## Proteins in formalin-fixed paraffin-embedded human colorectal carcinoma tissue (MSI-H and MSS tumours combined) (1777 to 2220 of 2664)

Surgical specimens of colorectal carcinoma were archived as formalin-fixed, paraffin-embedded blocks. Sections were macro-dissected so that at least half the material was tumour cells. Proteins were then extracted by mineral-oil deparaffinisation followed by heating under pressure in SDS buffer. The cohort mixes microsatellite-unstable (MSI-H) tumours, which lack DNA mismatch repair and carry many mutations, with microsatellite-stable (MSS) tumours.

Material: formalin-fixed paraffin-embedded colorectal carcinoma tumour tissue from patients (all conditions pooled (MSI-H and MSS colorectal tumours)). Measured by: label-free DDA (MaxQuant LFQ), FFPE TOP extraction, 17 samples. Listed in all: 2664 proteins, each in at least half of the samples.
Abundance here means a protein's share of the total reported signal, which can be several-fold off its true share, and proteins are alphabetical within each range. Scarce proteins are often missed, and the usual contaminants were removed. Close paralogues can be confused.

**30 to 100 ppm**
• ABCF1
• ACADSB
• ACY1
• ADAM10
• ADK
• AGPS
• AGT
• AKR7A3
• ANP32E
• APOBR
• ARF6
• ARFIP1
• ARHGEF2
• ATP6V1C1
• BAG6
• BID
• C8G
• CAB39
• CARS2
• CASK
• CASP1
• CCDC124
• CCDC47
• CCS
• CHERP
• CIAPIN1
• CIB1
• CIRBP
• COL5A1
• COPS3
• COPS6
• CPSF7
• CSK
• CSNK2B
• CUL3
• CYB5R1
• DERA
• DNAJC9
• DNASE2
• DYNC1I2
• EEF1E1
• EPB41L1
• ERLIN2
• ERMP1
• EVL
• FAF2
• FCER1G
• FERMT1
• FMNL1
• GAA
• GALK2
• GAR1
• GBP2
• GEMIN5
• GGT5
• GLB1
• GMPR2
• GSDMD
• GUK1
• HAGH
• HKDC1
• IFI30
• IFI35
• IGLV1-47/IGLV1-44
• IMPA1
• ITPA
• LLGL2
• LRPAP1
• LSM8
• MAN2B1
• MAP7
• MAPK14
• MBNL2
• MCCC1
• MFAP5
• MIEN1
• MRC2
• MRPL2
• MRPL38
• MRPS22
• MRPS27
• MRTO4
• MTA2
• MYO18A
• MYO1E
• MYO6
• NAXD
• NCBP1
• NDUFA6
• NDUFB4
• NDUFB5
• NFS1
• NIBAN1
• NIPSNAP3A
• NOP2
• NPC2
• NPLOC4
• NT5E
• NUDT4/NUDT11/NUDT10
• NUP133
• NUP155
• NUP210
• OCIAD1
• P3H1
• PBXIP1
• PDHX
• PDK3
• PDS5A
• PFDN1
• PFDN2
• PHF5A
• PHPT1
• PLPBP
• PNPO
• PON2
• PRPS1
• PRRC2C
• PSMD9
• PTBP3
• PTCD3
• PURB
• RAB23
• RAB25
• RAB35
• RAB5B
• RABGGTA
• RAVER1
• RBM25
• RCC1
• RHOC
• RHOT2
• RPA2
• SAE1
• SDCBP
• SEC11C
• SEC23IP
• SEC24D
• SEC63
• SERPIND1
• SGPL1
• SH3GLB2
• SH3KBP1
• SLC25A20
• SP100
• SRP54
• SRPRA
• SSRP1
• STING1
• STXBP2
• TAX1BP3
• TBL1XR1
• TBXAS1
• THEM6
• THUMPD1
• TIMM10
• TM9SF3
• TMED2
• TMOD3
• TMT1A
• TNKS1BP1
• TOP2B
• TPR
• TRAPPC3
• TSPAN8
• TUBG1/TUBG2
• U2SURP
• UBAP2L
• UCHL5
• UFC1
• UFD1
• ZMPSTE24

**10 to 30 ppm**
• ABCF3
• ABHD10
• ACSF2
• ACSF3
• ACSL4
• ACSS1
• ADSL
• AFDN
• AGO2
• AKAP12
• ALAD
• ALDH1A2
• ALDH5A1
• ALG5
• AMPD2
• AP3S1
• APPL1
• ARFGEF1
• ATG7
• ATOX1
• ATP5MK
• ATP6V1D
• ATP6V1G1
• BLMH
• BOP1
• C11orf68
• C1R
• C2
• CASP3
• CASP6
• CBFB
• CC2D1A
• CD151
• CD63
• CHMP1A
• CLEC3B
• CLPP
• CLPX
• CNOT1
• COPS5
• CPVL
• CSTF1
• CUL4B
• CYP51A1
• DBT
• DDI2
• DDX18
• DDX23
• DDX42
• DHRS4
• DHX30
• DIAPH2
• DIS3
• DPM3
• DPP7
• DRG1
• DTX3L
• DUSP23
• DYNC1LI1
• ECPAS
• EEFSEC
• EIF2B1
• EMC2
• ENOPH1
• ENSA
• ENTPD1
• EPB41
• EPS8L1
• EPSTI1
• EXOC4
• EXOSC4
• EXOSC6
• F9
• FAM136A
• FAM162A
• FAM98B
• FHL3
• FKBP8
• FOXK1
• G3BP2
• GAK
• GBE1
• GCLC
• GDA
• GHITM
• GIGYF2
• GIPC1
• GLIPR2
• GNL3
• GNPNAT1
• GNS
• GOLIM4
• GRSF1
• GYS1
• H6PD
• HCCS
• HEPH
• HLA-DPB1
• HNRNPH2
• HPCAL1/HPCA
• HS1BP3
• HSD17B8
• HSPA2
• IGF2BP2
• IGFBP7
• IL16
• ISOC1
• ITPR3
• KGD4
• KLC1
• KPNA6/KPNA5
• LAMA3
• LAMB3
• LAMTOR1
• LGMN
• LNPEP
• LPCAT3
• LSR
• LSS
• LYPLAL1
• MAP2K3
• MECP2
• METAP1
• MFSD10
• MMUT
• MRI1
• MRPL1
• MRPL13
• MRPL18
• MRPL22
• MRPL23
• MRPS18B
• MRPS28
• MRPS31
• MT-ATP8
• MTREX
• MTX1
• MUC1
• MUC5B
• NAE1
• NAT10
• NCOA5
• NCSTN
• NDUFA12
• NDUFB1
• NDUFB9
• NDUFS8
• NFKB1
• NIT1
• NOLC1
• NSDHL
• NT5C
• NT5C3A
• NTPCR
• NUDCD1
• NUDT19
• NUP107
• NUP54
• NUP98
• OAS1
• OGFR
• OPLAH
• OSGEP
• OXA1L
• PAIP1
• PAPSS1
• PBDC1
• PCYT2
• PDE12
• PDIA5
• PES1
• PEX11B
• PFAS
• PGLYRP1
• PIP4K2C
• PITHD1
• PLEKHO2
• PLOD1
• PLOD2
• PLRG1
• PMVK
• POLR2B
• POLR2E
• PPAT
• PPIH
• PPM1A
• PPP1CC
• PPP1R1B
• PRKAA1
• PRKCD
• PRPSAP2
• PSMD10
• PTER
• PTGFRN
• PTGR1
• PTRHD1
• PYCR2
• PYCR3
• PYM1
• QSOX1
• RAB22A
• RAB32
• RAB3GAP2
• RABL6
• RAD23A
• RAP1GDS1
• RCN2
• RDH11
• REG4
• RELA
• RFC2
• RP2
• RPLP1
• RPRD1B
• RPS6KA1
• RRM1
• RRP1
• SCAMP3
• SCO1
• SCRIB
• SCRN1
• SDF2L1
• SEPHS1
• SH3BP1
• SLC1A5
• SLC2A1
• SLC30A7
• SLK
• SMU1
• SNRNP40
• SNTB2
• SNX1
• SNX27
• SON
• SPAG9
• SPATS2L
• SRSF4
• STARD10
• STAT6
• STK24
• SUMF2
• SUMO1
• SVIL
• SWAP70
• SYNE2
• SYNJ2BP
• TBCD
• TIAL1
• TIMM8B
• TM9SF4
• TMED5
• TMEM11
• TMEM205
• TMEM214
• TMEM97
• TNPO3
• TNS3
• TNXB
• TOMM20
• TOMM22
• TP53I3
• TRIM21
• TRIP6
• TRMT112
• TXNDC12
• UQCR10
• USP10
• VAC14
• VBP1
• VTA1
• WDFY1
• ZC3H15
• ZRANB2